Relch – RAB11-binding protein RELCH in Rattus norvegicus

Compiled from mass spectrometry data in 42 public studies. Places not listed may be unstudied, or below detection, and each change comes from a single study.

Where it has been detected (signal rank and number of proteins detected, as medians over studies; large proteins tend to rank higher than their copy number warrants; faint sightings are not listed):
- neurointermediate lobe of pituitary; #800 of 7000 (1 study)
- cortical neurons; #800 of 4700 (1 study)
- frontal cortex; #1000 of 5800 (2 studies, 930 to 1200)
- medial amygdala; #970 of 4500 (1 study)
- hippocampus; #1100 of 4400 (9 studies, middle half 960 to 1300)
- neocortex; #1000 of 3300 (1 study)
- cerebellum molecular layer; #1300 of 5100 (1 study)
- medial prefrontal cortex; #1400 of 4500 (1 study)
- brain; #1300 of 3600 (4 studies, 870 to 1900)
- cerebellar white matter; #1500 of 4900 (1 study)
- testis; #1800 of 5600 (1 study)
- spinal cord; #2100 of 6700 (2 studies, 1700 to 2400)
- visual cortex; #1200 of 1900 (1 study)
- cerebral cortex; #1700 of 3900 (1 study)
- cardiac fibroblasts; #1500 of 2800 (1 study)
- nucleus accumbens; #2200 of 5900 (2 studies, 1900 to 2500)
- cultured neuronal cells; #2400 of 6300 (1 study)
- kidney; #2900 of 7300 (3 studies, 1900 to 3900)
- lung; #3100 of 7600 (2 studies, 2900 to 3300)
- prostate; #2200 of 3900 (1 study)
- INS-1E cells; #3800 of 10000 (1 study)
- heart primordium; #3200 of 7200 (1 study)
- primitive heart tube; #3300 of 7100 (1 study)
- PC12 cells; #2500 of 3700 (2 studies, 2400 to 2600)
- liver; #3200 of 5900 (2 studies, 3000 to 3400)
- trigeminal ganglion; #2900 of 4800 (1 study)
- NR8383 cells; #3300 of 6000 (1 study)
- INS-1 cells; #3500 of 5000 (1 study)
- heart; #4000 of 6500 (2 studies, 3600 to 4400)
- bone marrow mesenchymal stromal cells; #4400 of 7300 (1 study)
- kidney tubules; #4100 of 5900 (1 study)
- glomerulus; #4300 of 6200 (1 study)

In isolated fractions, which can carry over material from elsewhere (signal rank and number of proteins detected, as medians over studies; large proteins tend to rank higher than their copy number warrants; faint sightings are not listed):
- hippocampus, synaptoneurosomes; #620 of 3800 (1 study)
- frontal cortex, synaptosomes; #1300 of 6700 (1 study)
- INS-1E cells, cytoplasm; #2000 of 6800 (1 study)

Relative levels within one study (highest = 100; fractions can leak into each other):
- testis 100, kidney 46, lung 46
- fractions of INS-1E cells: cytoplasm 100, whole 45, nucleus 5, membranes 5

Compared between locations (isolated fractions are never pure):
- Rattus norvegicus; cardiac fibroblasts vs cardiomyocytes: 2.1x higher (n=3)
- Rattus norvegicus INS-1E cells; cytoplasm vs total lysate: 1.7x higher (n=3)
- Rattus norvegicus INS-1E cells; membrane fraction vs total lysate: 12x lower (n=3)
- Rattus norvegicus INS-1E cells; nucleus vs total lysate: 7.9x lower (n=3)
- Rattus norvegicus; testis vs kidney: 2.2x higher (n=4)